== Rattus norvegicus Nkrf (NF-kappa-B-repressing factor) [A0A0U1RRZ3] ==

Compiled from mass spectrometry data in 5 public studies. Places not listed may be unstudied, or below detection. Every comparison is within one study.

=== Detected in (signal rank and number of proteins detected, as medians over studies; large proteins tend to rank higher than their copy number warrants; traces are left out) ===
* R28 cells: rank 2200 of 4200 (1 study)
* bone marrow mesenchymal stromal cells: rank 3000 of 7300 (1 study)
* NR8383 cells: rank 3400 of 6000 (1 study)
* cardiomyocytes: rank 3700 of 5500 (1 study)
* INS-1E cells: rank 5900 of 10000 (1 study)

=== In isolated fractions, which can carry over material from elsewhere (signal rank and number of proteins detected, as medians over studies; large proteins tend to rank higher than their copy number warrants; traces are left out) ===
* INS-1E cells, nucleus: rank 2100 of 9300 (1 study)

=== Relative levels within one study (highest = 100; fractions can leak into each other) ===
* fractions of INS-1E cells: nucleus 100, whole 14, membranes 11

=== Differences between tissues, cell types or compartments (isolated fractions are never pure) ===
* Rattus norvegicus INS-1E cells | nucleus vs total lysate | 6.8x higher (n=3)